## Eukaryotic peptide chain release factor subunit 1 (erfa-1), Caenorhabditis elegans

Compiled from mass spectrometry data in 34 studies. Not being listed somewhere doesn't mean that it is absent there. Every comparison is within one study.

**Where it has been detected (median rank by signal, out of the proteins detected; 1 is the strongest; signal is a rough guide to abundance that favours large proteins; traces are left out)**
- gonad  #300 of 2500 (1 study)
- whole animal  #510 of 4700 (4 studies, 490 to 590)
- embryo  #330 of 1900 (1 study)
- larva  #490 of 3300 (1 study)
- whole organism  #580 of 4100 (6 studies, 400 to 1700)
- L4 larva  #560 of 3800 (2 studies, 470 to 650)
- young adult  #500 of 3000 (4 studies, 290 to 1100)
- whole body  #640 of 4900 (10 studies, middle half 530 to 710)
- intestine  #500 of 2100 (1 study)
- adult worm  #510 of 2100 (1 study)
- gravid adult  #680 of 3400 (1 study)
- dauer larva  #670 of 3100 (1 study)
- whole worm  #610 of 1400 (1 study)
- germline  #470 of 720 (1 study)

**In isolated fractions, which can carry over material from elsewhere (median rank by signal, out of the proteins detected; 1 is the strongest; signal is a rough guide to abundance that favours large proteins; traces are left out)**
- L4 larva, mitochondria  #370 of 5900 (1 study)
- whole animal, insoluble fraction  #370 of 3900 (1 study)
- whole animal, polysomes  #720 of 2900 (1 study)
- whole-animal lysate, insoluble fraction  #700 of 2700 (1 study)
- whole-animal lysate, soluble fraction  #1100 of 4000 (1 study)

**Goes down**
- soluble fraction of lysate from non-synchronized hsp-17 deletion Caenorhabditis elegans heated at 37 °C | added Sip1 vs no added chaperone | 1.6-fold (n=4)

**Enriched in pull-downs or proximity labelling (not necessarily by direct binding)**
- immunoprecipitates from wild-type Caenorhabditis elegans at day 5 of adulthood | anti-Lys48-linked polyubiquitin IP vs anti-FLAG control IP | 5.4-fold (n=3)

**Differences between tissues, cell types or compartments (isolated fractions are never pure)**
- Caenorhabditis elegans | gonad vs intestine | 2.6-fold higher (n=3)